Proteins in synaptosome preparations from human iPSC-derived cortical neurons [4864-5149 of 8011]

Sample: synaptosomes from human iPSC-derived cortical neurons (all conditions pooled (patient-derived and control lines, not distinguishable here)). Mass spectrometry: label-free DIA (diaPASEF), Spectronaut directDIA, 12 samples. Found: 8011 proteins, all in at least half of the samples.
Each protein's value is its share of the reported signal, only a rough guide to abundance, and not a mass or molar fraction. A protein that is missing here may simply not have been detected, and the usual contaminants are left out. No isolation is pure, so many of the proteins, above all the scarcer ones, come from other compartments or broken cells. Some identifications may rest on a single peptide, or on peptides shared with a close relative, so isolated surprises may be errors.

4864. CALB1, Calbindin [P05937]	33 ppm, found in 10 of 12
4865. TENM2, Teneurin-2 [Q9NT68]	33 ppm, found in 10 of 12
4866. NUP188, Nucleoporin NUP188 [Q5SRE5]	33 ppm
4867. TBL2, Transducin beta-like protein 2 [Q9Y4P3]	33 ppm
4868. PPP4R4, Serine/threonine-protein phosphatase 4 regulatory subunit 4 [Q6NUP7]	33 ppm, found in 8 of 12
4869. TRAPPC2/TRAPPC2B, Trafficking protein particle complex subunit 2 [P0DI81]	33 ppm, found in 10 of 12
4870. XRCC1, DNA repair protein XRCC1 [P18887]	33 ppm
4871. FAM8A1, Protein FAM8A1 [Q9UBU6]	33 ppm, found in 11 of 12
4872. GOLGA5, Golgin subfamily A member 5 [Q8TBA6]	32 ppm
4873. OSBPL6, Oxysterol-binding protein-related protein 6 [Q9BZF3]	32 ppm
4874. CDC40, Pre-mRNA-processing factor 17 [O60508]	32 ppm, found in 11 of 12
4875. NUP155, Nuclear pore complex protein Nup155 [O75694]	32 ppm
4876. RBM5, RNA-binding protein 5 [P52756]	32 ppm
4877. TSPAN13, Tetraspanin-13 [O95857]	32 ppm, found in 11 of 12
4878. DDR1, Epithelial discoidin domain-containing receptor 1 [Q08345]	32 ppm
4879. LYPD1, Ly6/PLAUR domain-containing protein 1 [Q8N2G4]	32 ppm, found in 6 of 12
4880. STARD3, StAR-related lipid transfer protein 3 [Q14849]	32 ppm, found in 9 of 12
4881. DTNBP1, Dysbindin [Q96EV8]	32 ppm
4882. SPATA4, Spermatogenesis-associated protein 4 [Q8NEY3]	32 ppm, found in 7 of 12
4883. RASSF2, Ras association domain-containing protein 2 [P50749]	32 ppm
4884. NCAPG, Condensin complex subunit 3 [Q9BPX3]	32 ppm
4885. CSNK1G2, Casein kinase I isoform gamma-2 [P78368]	32 ppm, found in 9 of 12
4886. DNAH10, Dynein axonemal heavy chain 10 [Q8IVF4]	32 ppm, found in 8 of 12
4887. IDE, Insulin-degrading enzyme [P14735]	32 ppm
4888. NFKBIE, NF-kappa-B inhibitor epsilon [O00221]	32 ppm, found in 9 of 12
4889. CDC42SE2, CDC42 small effector protein 2 [Q9NRR3]	32 ppm, found in 10 of 12
4890. PNMA8A, Paraneoplastic antigen-like protein 8A [Q86V59]	32 ppm
4891. ERH, Enhancer of rudimentary homolog [P84090]	32 ppm
4892. SPTBN4, Spectrin beta chain, non-erythrocytic 4 [Q9H254]	32 ppm
4893. ATN1, Atrophin-1 [P54259]	32 ppm
4894. ZNF219, Zinc finger protein 219 [Q9P2Y4]	32 ppm, found in 11 of 12
4895. SLC1A5, Neutral amino acid transporter B(0) [Q15758]	32 ppm
4896. IKBKG, NF-kappa-B essential modulator [Q9Y6K9]	32 ppm
4897. CLSTN3, Calsyntenin-3 [Q9BQT9]	32 ppm
4898. NOP16, Nucleolar protein 16 [Q9Y3C1]	32 ppm, found in 11 of 12
4899. CIC, Protein capicua homolog [Q96RK0]	32 ppm
4900. ZNF358, Zinc finger protein 358 [Q9NW07]	32 ppm, found in 10 of 12
4901. NIPA1, Magnesium transporter NIPA1 [Q7RTP0]	32 ppm
4902. XPO4, Exportin-4 [Q9C0E2]	32 ppm
4903. CWF19L2, CWF19-like protein 2 [Q2TBE0]	32 ppm, found in 6 of 12
4904. MAPKAP1, Target of rapamycin complex 2 subunit MAPKAP1 [Q9BPZ7]	32 ppm, found in 11 of 12
4905. MOB3A, MOB kinase activator 3A [Q96BX8]	32 ppm, found in 11 of 12
4906. FOXK2, Forkhead box protein K2 [Q01167]	32 ppm
4907. STK38L, Serine/threonine-protein kinase 38-like [Q9Y2H1]	32 ppm
4908. NARF, Nuclear prelamin A recognition factor [Q9UHQ1]	32 ppm, found in 11 of 12
4909. MCOLN1, Mucolipin-1 [Q9GZU1]	32 ppm, found in 9 of 12
4910. RSBN1L, Lysine-specific demethylase RSBN1L [Q6PCB5]	32 ppm
4911. SNRPGP15/SNRPG, Putative small nuclear ribonucleoprotein G-like protein 15 [A8MWD9]	32 ppm
4912. METTL3, N(6)-adenosine-methyltransferase catalytic subunit METTL3 [Q86U44]	32 ppm
4913. MAGED1, Melanoma-associated antigen D1 [Q9Y5V3]	32 ppm
4914. FRMD4A, FERM domain-containing protein 4A [Q9P2Q2]	32 ppm
4915. MFSD8, Major facilitator superfamily domain-containing protein 8 [Q8NHS3]	32 ppm, found in 11 of 12
4916. HERC1, Probable E3 ubiquitin-protein ligase HERC1 [Q15751]	32 ppm
4917. TCEAL7, Transcription elongation factor A protein-like 7 [Q9BRU2]	32 ppm, found in 7 of 12
4918. KDM5C, Lysine-specific demethylase 5C [P41229]	32 ppm
4919. DHX29, ATP-dependent RNA helicase DHX29 [Q7Z478]	32 ppm
4920. ALKBH5, RNA demethylase ALKBH5 [Q6P6C2]	32 ppm
4921. PPP3R1, Calcineurin subunit B type 1 [P63098]	32 ppm
4922. POLR2E, DNA-directed RNA polymerases I, II, and III subunit RPABC1 [P19388]	32 ppm, found in 8 of 12
4923. ZC3H7B, Zinc finger CCCH domain-containing protein 7B [Q9UGR2]	32 ppm
4924. TAF9, Transcription initiation factor TFIID subunit 9 [Q16594]	32 ppm, found in 11 of 12
4925. PLEKHA1, Pleckstrin homology domain-containing family A member 1 [Q9HB21]	32 ppm, found in 11 of 12
4926. SH3BP5L, SH3 domain-binding protein 5-like [Q7L8J4]	32 ppm
4927. SDHAF1, Succinate dehydrogenase assembly factor 1, mitochondrial [A6NFY7]	32 ppm, found in 9 of 12
4928. ARAF, Serine/threonine-protein kinase A-Raf [P10398]	32 ppm
4929. PEX6, Peroxisomal ATPase PEX6 [Q13608]	32 ppm
4930. VPS41, Vacuolar protein sorting-associated protein 41 homolog [P49754]	32 ppm
4931. ZC3H7A, Zinc finger CCCH domain-containing protein 7A [Q8IWR0]	32 ppm
4932. TMEM177, Transmembrane protein 177 [Q53S58]	32 ppm, found in 10 of 12
4933. LZTS3, Leucine zipper putative tumor suppressor 3 [O60299]	32 ppm
4934. KCNAB2, Voltage-gated potassium channel subunit beta-2 [Q13303]	32 ppm
4935. IGFBP4, Insulin-like growth factor-binding protein 4 [P22692]	32 ppm, found in 10 of 12
4936. PARL, Presenilin-associated rhomboid-like protein, mitochondrial [Q9H300]	32 ppm, found in 9 of 12
4937. HIF1AN, Hypoxia-inducible factor 1-alpha inhibitor [Q9NWT6]	32 ppm
4938. TOR2A, Torsin-2A [Q5JU69]	32 ppm, found in 11 of 12
4939. CDC37L1, Hsp90 co-chaperone Cdc37-like 1 [Q7L3B6]	32 ppm, found in 11 of 12
4940. MRPS10, Small ribosomal subunit protein uS10m [P82664]	32 ppm, found in 11 of 12
4941. PDZD2, PDZ domain-containing protein 2 [O15018]	32 ppm, found in 10 of 12
4942. APH1A, Gamma-secretase subunit APH-1A [Q96BI3]	32 ppm, found in 9 of 12
4943. DLG5, Disks large homolog 5 [Q8TDM6]	32 ppm
4944. NUDCD3, NudC domain-containing protein 3 [Q8IVD9]	32 ppm
4945. SMPD1, Sphingomyelin phosphodiesterase [P17405]	32 ppm
4946. HAUS5, HAUS augmin-like complex subunit 5 [O94927]	32 ppm
4947. DIAPH2, Protein diaphanous homolog 2 [O60879]	32 ppm, found in 9 of 12
4948. DHX38, Pre-mRNA-splicing factor ATP-dependent RNA helicase PRP16 [Q92620]	32 ppm
4949. RB1CC1, RB1-inducible coiled-coil protein 1 [Q8TDY2]	32 ppm
4950. FNTA, Protein farnesyltransferase/geranylgeranyltransferase type-1 subunit alpha [P49354]	32 ppm
4951. LAMB2, Laminin subunit beta-2 [P55268]	32 ppm
4952. THG1L, Probable tRNA(His) guanylyltransferase [Q9NWX6]	32 ppm
4953. FAM118A, Protein FAM118A [Q9NWS6]	32 ppm, found in 10 of 12
4954. SP4, Transcription factor Sp4 [Q02446]	32 ppm, found in 11 of 12
4955. COL4A1, Collagen alpha-1(IV) chain [P02462]	32 ppm, found in 10 of 12
4956. POLR2G, DNA-directed RNA polymerase II subunit RPB7 [P62487]	32 ppm
4957. MPDZ, Multiple PDZ domain protein [O75970]	32 ppm
4958. KPTN, KICSTOR complex protein kaptin [Q9Y664]	32 ppm
4959. TIMM21, Mitochondrial import inner membrane translocase subunit Tim21 [Q9BVV7]	32 ppm, found in 6 of 12
4960. P4HA2, Prolyl 4-hydroxylase subunit alpha-2 [O15460]	32 ppm, found in 10 of 12
4961. GTF2E1, General transcription factor IIE subunit 1 [P29083]	32 ppm
4962. PIGM, GPI alpha-1,4-mannosyltransferase I, catalytic subunit [Q9H3S5]	32 ppm, found in 9 of 12
4963. SYT6, Synaptotagmin-6 [Q5T7P8]	32 ppm, found in 11 of 12
4964. EPHB3, Ephrin type-B receptor 3 [P54753]	32 ppm, found in 10 of 12
4965. TNRC6A, Trinucleotide repeat-containing gene 6A protein [Q8NDV7]	32 ppm
4966. NOCT, Nocturnin [Q9UK39]	32 ppm, found in 10 of 12
4967. RAB11B, Ras-related protein Rab-11B [Q15907]	32 ppm, found in 11 of 12
4968. PRPF40B, Pre-mRNA-processing factor 40 homolog B [Q6NWY9]	32 ppm
4969. RRP1B, Ribosomal RNA processing protein 1 homolog B [Q14684]	32 ppm
4970. BID, BH3-interacting domain death agonist [P55957]	32 ppm, found in 11 of 12
4971. MYT1L, Myelin transcription factor 1-like protein [Q9UL68]	32 ppm
4972. TPGS1, Tubulin polyglutamylase complex subunit 1 [Q6ZTW0]	32 ppm
4973. SUPT20H, Transcription factor SPT20 homolog [Q8NEM7]	32 ppm, found in 10 of 12
4974. MOV10, Helicase MOV-10 [Q9HCE1]	32 ppm
4975. AFTPH, Aftiphilin [Q6ULP2]	32 ppm
4976. DKC1, H/ACA ribonucleoprotein complex subunit DKC1 [O60832]	31 ppm
4977. RNF2, E3 ubiquitin-protein ligase RING2 [Q99496]	31 ppm
4978. HEATR5B, HEAT repeat-containing protein 5B [Q9P2D3]	31 ppm
4979. SCG2, Secretogranin-2 [P13521]	31 ppm, found in 11 of 12
4980. ARG1, Arginase-1 [P05089]	31 ppm
4981. XKR4, XK-related protein 4 [Q5GH76]	31 ppm
4982. NPIPB13/NPIPB5/NPIPB4/…, Nuclear pore complex-interacting protein family member B13 [A6NJU9]	31 ppm, found in 9 of 12
4983. VIPAS39, Spermatogenesis-defective protein 39 homolog [Q9H9C1]	31 ppm
4984. SYNGAP1, Ras/Rap GTPase-activating protein SynGAP [Q96PV0]	31 ppm
4985. STK11, Serine/threonine-protein kinase STK11 [Q15831]	31 ppm, found in 11 of 12
4986. GCAT, 2-amino-3-ketobutyrate coenzyme A ligase, mitochondrial [O75600]	31 ppm
4987. MARCHF5, E3 ubiquitin-protein ligase MARCHF5 [Q9NX47]	31 ppm
4988. CCNYL1, Cyclin-Y-like protein 1 [Q8N7R7]	31 ppm
4989. AAMDC, Mth938 domain-containing protein [Q9H7C9]	31 ppm
4990. ACSF3, Malonate--CoA ligase ACSF3, mitochondrial [Q4G176]	31 ppm
4991. H1-1, Histone H1.1 [Q02539]	31 ppm, found in 11 of 12
4992. TGFB2, Transforming growth factor beta-2 proprotein [P61812]	31 ppm, found in 9 of 12
4993. ESS2, Splicing factor ESS-2 homolog [Q96DF8]	31 ppm
4994. AZI2, 5-azacytidine-induced protein 2 [Q9H6S1]	31 ppm
4995. TMEM256, Transmembrane protein 256 [Q8N2U0]	31 ppm, found in 11 of 12
4996. GSTT1, Glutathione S-transferase theta-1 [P30711]	31 ppm, found in 10 of 12
4997. CWF19L1, CWF19-like protein 1 [Q69YN2]	31 ppm
4998. GDAP2, Ganglioside-induced differentiation-associated protein 2 [Q9NXN4]	31 ppm
4999. CIT, Citron Rho-interacting kinase [O14578]	31 ppm
5000. ADCYAP1R1, Pituitary adenylate cyclase-activating polypeptide type I receptor [P41586]	31 ppm, found in 11 of 12
5001. CIAO3, Cytosolic iron-sulfur assembly component 3 [Q9H6Q4]	31 ppm
5002. SCN3A, Sodium channel protein type 3 subunit alpha [Q9NY46]	31 ppm
5003. UBE3C, Ubiquitin-protein ligase E3C [Q15386]	31 ppm
5004. PTS, 6-pyruvoyl tetrahydrobiopterin synthase [Q03393]	31 ppm, found in 11 of 12
5005. DMAC2, Distal membrane-arm assembly complex protein 2 [Q9NW81]	31 ppm, found in 11 of 12
5006. DBI, Acyl-CoA-binding protein [P07108]	31 ppm, found in 11 of 12
5007. RCHY1, RING finger and CHY zinc finger domain-containing protein 1 [Q96PM5]	31 ppm
5008. PHKG2, Phosphorylase b kinase gamma catalytic chain, liver/testis isoform [P15735]	31 ppm
5009. HCN4, Potassium/sodium hyperpolarization-activated cyclic nucleotide-gated channel 4 [Q9Y3Q4]	31 ppm
5010. MAN1B1, Endoplasmic reticulum mannosyl-oligosaccharide 1,2-alpha-mannosidase [Q9UKM7]	31 ppm, found in 10 of 12
5011. NELFCD, Negative elongation factor C/D [Q8IXH7]	31 ppm
5012. COX15, Heme A synthase COX15 [Q7KZN9]	31 ppm, found in 10 of 12
5013. BUD23, 18S rRNA (guanine-N(7))-methyltransferase [O43709]	31 ppm, found in 11 of 12
5014. ZNF385A, Zinc finger protein 385A [Q96PM9]	31 ppm, found in 10 of 12
5015. DHRS11, Dehydrogenase/reductase SDR family member 11 [Q6UWP2]	31 ppm, found in 11 of 12
5016. GNL3, Guanine nucleotide-binding protein-like 3 [Q9BVP2]	31 ppm
5017. UBE2C, Ubiquitin-conjugating enzyme E2 C [O00762]	31 ppm, found in 10 of 12
5018. RSBN1, Lysine-specific demethylase 9 [Q5VWQ0]	31 ppm
5019. UBR3, E3 ubiquitin-protein ligase UBR3 [Q6ZT12]	31 ppm
5020. ALG10/ALG10B, Dol-P-Glc:Glc(2)Man(9)GlcNAc(2)-PP-Dol alpha-1,2-glucosyltransferase [Q5BKT4]	31 ppm, found in 9 of 12
5021. FBXO21, F-box only protein 21 [O94952]	31 ppm
5022. B4GALNT1, Beta-1,4 N-acetylgalactosaminyltransferase 1 [Q00973]	31 ppm, found in 11 of 12
5023. METTL15, 12S rRNA N(4)-cytidine methyltransferase METTL15 [A6NJ78]	31 ppm, found in 11 of 12
5024. SLC23A2, Solute carrier family 23 member 2 [Q9UGH3]	31 ppm, found in 9 of 12
5025. FMC1, Protein FMC1 homolog [Q96HJ9]	31 ppm, found in 9 of 12
5026. TYW1, S-adenosyl-L-methionine-dependent tRNA 4-demethylwyosine synthase TYW1 [Q9NV66]	31 ppm, found in 9 of 12
5027. NEMF, Ribosome quality control complex subunit NEMF [O60524]	31 ppm
5028. TOP3B, DNA topoisomerase 3-beta-1 [O95985]	31 ppm, found in 11 of 12
5029. AKTIP, AKT-interacting protein [Q9H8T0]	31 ppm
5030. NCOR2, Nuclear receptor corepressor 2 [Q9Y618]	31 ppm
5031. DCAF11, DDB1- and CUL4-associated factor 11 [Q8TEB1]	31 ppm
5032. VRK1, Serine/threonine-protein kinase VRK1 [Q99986]	31 ppm, found in 9 of 12
5033. BCL2L1, Bcl-2-like protein 1 [Q07817]	31 ppm, found in 8 of 12
5034. TPMT, Thiopurine S-methyltransferase [P51580]	31 ppm
5035. DUS2, tRNA-dihydrouridine(20) synthase [NAD(P)+]-like [Q9NX74]	31 ppm
5036. FAM167A, Protein FAM167A [Q96KS9]	31 ppm, found in 9 of 12
5037. ELOA, Elongin-A [Q14241]	31 ppm
5038. EML2, Echinoderm microtubule-associated protein-like 2 [O95834]	31 ppm, found in 9 of 12
5039. CXXC1, CXXC-type zinc finger protein 1 [Q9P0U4]	31 ppm
5040. RPH3A, Rabphilin-3A [Q9Y2J0]	31 ppm
5041. MTPAP, Poly(A) RNA polymerase, mitochondrial [Q9NVV4]	31 ppm
5042. STX18, Syntaxin-18 [Q9P2W9]	31 ppm, found in 11 of 12
5043. CYP20A1, Cytochrome P450 20A1 [Q6UW02]	31 ppm, found in 10 of 12
5044. LRRK1, Leucine-rich repeat serine/threonine-protein kinase 1 [Q38SD2]	31 ppm, found in 9 of 12
5045. FASTKD5, FAST kinase domain-containing protein 5, mitochondrial [Q7L8L6]	31 ppm, found in 10 of 12
5046. FOCAD, Focadhesin [Q5VW36]	31 ppm
5047. TECR, Very-long-chain enoyl-CoA reductase [Q9NZ01]	31 ppm, found in 10 of 12
5048. COL3A1, Collagen alpha-1(III) chain [P02461]	31 ppm, found in 10 of 12
5049. AKAP8L, A-kinase anchor protein 8-like [Q9ULX6]	31 ppm
5050. NT5C3B, 7-methylguanosine phosphate-specific 5'-nucleotidase [Q969T7]	31 ppm
5051. CHAMP1, Chromosome alignment-maintaining phosphoprotein 1 [Q96JM3]	31 ppm
5052. PTPRJ, Receptor-type tyrosine-protein phosphatase eta [Q12913]	31 ppm, found in 11 of 12
5053. TSPYL4, Testis-specific Y-encoded-like protein 4 [Q9UJ04]	31 ppm
5054. ZFP64, Zinc finger protein 64 [Q9NTW7]	31 ppm, found in 9 of 12
5055. PCNX3, Pecanex-like protein 3 [Q9H6A9]	31 ppm
5056. NHSL3, NHS-like protein 3 [Q9P206]	30 ppm, found in 11 of 12
5057. POP4, Ribonuclease P protein subunit p29 [O95707]	30 ppm
5058. POLD3, DNA polymerase delta subunit 3 [Q15054]	30 ppm, found in 9 of 12
5059. GRIA4, Glutamate receptor 4 [P48058]	30 ppm
5060. SREBF2, Sterol regulatory element-binding protein 2 [Q12772]	30 ppm, found in 11 of 12
5061. CERS2, Ceramide synthase 2 [Q96G23]	30 ppm, found in 9 of 12
5062. SGIP1, SH3-containing GRB2-like protein 3-interacting protein 1 [Q9BQI5]	30 ppm
5063. TPD52, Tumor protein D52 [P55327]	30 ppm
5064. HDAC9, Histone deacetylase 9 [Q9UKV0]	30 ppm
5065. ZDHHC3, Palmitoyltransferase ZDHHC3 [Q9NYG2]	30 ppm, found in 11 of 12
5066. DCTD, Deoxycytidylate deaminase [P32321]	30 ppm, found in 11 of 12
5067. MRPL2, Large ribosomal subunit protein uL2m [Q5T653]	30 ppm, found in 11 of 12
5068. ADGRB3, Adhesion G protein-coupled receptor B3 [O60242]	30 ppm, found in 11 of 12
5069. KCNK10, Potassium channel subfamily K member 10 [P57789]	30 ppm, found in 8 of 12
5070. SELENBP1, Methanethiol oxidase [Q13228]	30 ppm
5071. MYORG, Myogenesis-regulating glycosidase [Q6NSJ0]	30 ppm, found in 9 of 12
5072. CPS1, Carbamoyl-phosphate synthase [ammonia], mitochondrial [P31327]	30 ppm
5073. IRF2BP1, Interferon regulatory factor 2-binding protein 1 [Q8IU81]	30 ppm
5074. ANKS1A, Ankyrin repeat and SAM domain-containing protein 1A [Q92625]	30 ppm
5075. GLRX5, Glutaredoxin-related protein 5, mitochondrial [Q86SX6]	30 ppm
5076. SLC35B4, Nucleotide sugar transporter SLC35B4 [Q969S0]	30 ppm, found in 10 of 12
5077. ATG2B, Autophagy-related protein 2 homolog B [Q96BY7]	30 ppm
5078. PRMT3, Protein arginine N-methyltransferase 3 [O60678]	30 ppm
5079. LTN1, E3 ubiquitin-protein ligase listerin [O94822]	30 ppm, found in 11 of 12
5080. RAB31, Ras-related protein Rab-31 [Q13636]	30 ppm
5081. NSMF, NMDA receptor synaptonuclear signaling and neuronal migration factor [Q6X4W1]	30 ppm
5082. LATS1, Serine/threonine-protein kinase LATS1 [O95835]	30 ppm
5083. MRPS12, Small ribosomal subunit protein uS12m [O15235]	30 ppm, found in 10 of 12
5084. RPS4Y1, Small ribosomal subunit protein eS4, Y isoform 1 [P22090]	30 ppm
5085. AFF4, AF4/FMR2 family member 4 [Q9UHB7]	30 ppm
5086. JAGN1, Protein jagunal homolog 1 [Q8N5M9]	30 ppm, found in 11 of 12
5087. KCTD5, BTB/POZ domain-containing protein KCTD5 [Q9NXV2]	30 ppm
5088. ARSD, Arylsulfatase D [P51689]	30 ppm, found in 10 of 12
5089. RECQL, ATP-dependent DNA helicase Q1 [P46063]	30 ppm
5090. UBXN2A, UBX domain-containing protein 2A [P68543]	30 ppm, found in 9 of 12
5091. ZNF771, Zinc finger protein 771 [Q7L3S4]	30 ppm, found in 9 of 12
5092. CEP44, Centrosomal protein of 44 kDa [Q9C0F1]	30 ppm, found in 11 of 12
5093. RMND5A, E3 ubiquitin-protein transferase RMND5A [Q9H871]	30 ppm
5094. C6orf47, Uncharacterized protein C6orf47 [O95873]	30 ppm
5095. DCAF6, DDB1- and CUL4-associated factor 6 [Q58WW2]	30 ppm
5096. DTNB, Dystrobrevin beta [O60941]	30 ppm
5097. SEMA4B, Semaphorin-4B [Q9NPR2]	30 ppm, found in 10 of 12
5098. MINDY1, Ubiquitin carboxyl-terminal hydrolase MINDY-1 [Q8N5J2]	30 ppm
5099. AAMP, Angio-associated migratory cell protein [Q13685]	30 ppm
5100. CHKA, Choline kinase alpha [P35790]	30 ppm, found in 11 of 12
5101. MARS2, Methionine--tRNA ligase, mitochondrial [Q96GW9]	30 ppm
5102. FYTTD1, UAP56-interacting factor [Q96QD9]	30 ppm
5103. DSP, Desmoplakin [P15924]	30 ppm
5104. CCDC12, Coiled-coil domain-containing protein 12 [Q8WUD4]	30 ppm
5105. TRNT1, CCA tRNA nucleotidyltransferase 1, mitochondrial [Q96Q11]	30 ppm
5106. GFRA2, GDNF family receptor alpha-2 [O00451]	30 ppm
5107. EXOSC2, Exosome complex component RRP4 [Q13868]	30 ppm, found in 11 of 12
5108. OTULIN, Ubiquitin thioesterase otulin [Q96BN8]	30 ppm
5109. PPAN, Suppressor of SWI4 1 homolog [Q9NQ55]	30 ppm, found in 10 of 12
5110. SMARCA4, SWI/SNF-related matrix-associated actin-dependent regulator of chromatin subfamily A member 4 [P51532]	30 ppm
5111. CNTNAP4, Contactin-associated protein-like 4 [Q9C0A0]	30 ppm
5112. PET117, Protein PET117 homolog, mitochondrial [Q6UWS5]	30 ppm, found in 9 of 12
5113. STAG2, Cohesin subunit SA-2 [Q8N3U4]	30 ppm
5114. ARMC9, LisH domain-containing protein ARMC9 [Q7Z3E5]	30 ppm, found in 11 of 12
5115. NETO2, Neuropilin and tolloid-like protein 2 [Q8NC67]	30 ppm, found in 10 of 12
5116. NOB1, RNA-binding protein NOB1 [Q9ULX3]	30 ppm, found in 11 of 12
5117. COQ9, Ubiquinone biosynthesis protein COQ9, mitochondrial [O75208]	30 ppm, found in 10 of 12
5118. M6PR, Cation-dependent mannose-6-phosphate receptor [P20645]	30 ppm, found in 11 of 12
5119. HGH1, Protein HGH1 homolog [Q9BTY7]	30 ppm
5120. DPP10, Inactive dipeptidyl peptidase 10 [Q8N608]	30 ppm, found in 11 of 12
5121. UBE2J1, Ubiquitin-conjugating enzyme E2 J1 [Q9Y385]	30 ppm, found in 10 of 12
5122. FGD1, FYVE, RhoGEF and PH domain-containing protein 1 [P98174]	30 ppm
5123. C18orf32, UPF0729 protein C18orf32 [Q8TCD1]	30 ppm, found in 9 of 12
5124. LRRC4, Leucine-rich repeat-containing protein 4 [Q9HBW1]	30 ppm, found in 10 of 12
5125. RERE, Arginine-glutamic acid dipeptide repeats protein [Q9P2R6]	30 ppm
5126. DDA1, DET1- and DDB1-associated protein 1 [Q9BW61]	30 ppm
5127. BTAF1, TATA-binding protein-associated factor 172 [O14981]	30 ppm
5128. TP53INP2, Tumor protein p53-inducible nuclear protein 2 [Q8IXH6]	30 ppm, found in 10 of 12
5129. ZNF24, Zinc finger protein 24 [P17028]	30 ppm
5130. NCAPH, Condensin complex subunit 2 [Q15003]	30 ppm
5131. GRB10, Growth factor receptor-bound protein 10 [Q13322]	30 ppm
5132. EIF4E3, Eukaryotic translation initiation factor 4E type 3 [Q8N5X7]	30 ppm, found in 9 of 12
5133. SMAD5, Mothers against decapentaplegic homolog 5 [Q99717]	30 ppm
5134. NOP10, H/ACA ribonucleoprotein complex subunit 3 [Q9NPE3]	30 ppm
5135. MGAT5, Alpha-1,6-mannosylglycoprotein 6-beta-N-acetylglucosaminyltransferase A [Q09328]	30 ppm, found in 10 of 12
5136. USP15, Ubiquitin carboxyl-terminal hydrolase 15 [Q9Y4E8]	30 ppm
5137. SLC7A1, High affinity cationic amino acid transporter 1 [P30825]	30 ppm, found in 9 of 12
5138. CEP85L, Centrosomal protein of 85 kDa-like [Q5SZL2]	30 ppm, found in 11 of 12
5139. EPG5, Ectopic P granules protein 5 homolog [Q9HCE0]	30 ppm, found in 11 of 12
5140. PSMD5, 26S proteasome non-ATPase regulatory subunit 5 [Q16401]	30 ppm
5141. POLR3A, DNA-directed RNA polymerase III subunit RPC1 [O14802]	30 ppm
5142. BRAP, BRCA1-associated protein [Q7Z569]	30 ppm
5143. C2CD4C, C2 calcium-dependent domain-containing protein 4C [Q8TF44]	30 ppm
5144. PPP4C, Serine/threonine-protein phosphatase 4 catalytic subunit [P60510]	30 ppm
5145. IDUA, Alpha-L-iduronidase [P35475]	30 ppm
5146. PRPF38A, Pre-mRNA-splicing factor 38A [Q8NAV1]	30 ppm
5147. DGKD, Diacylglycerol kinase delta [Q16760]	30 ppm, found in 11 of 12
5148. CLN6, Ceroid-lipofuscinosis neuronal protein 6 [Q9NWW5]	30 ppm, found in 8 of 12
5149. GRK6, G protein-coupled receptor kinase 6 [P43250]	30 ppm, found in 10 of 12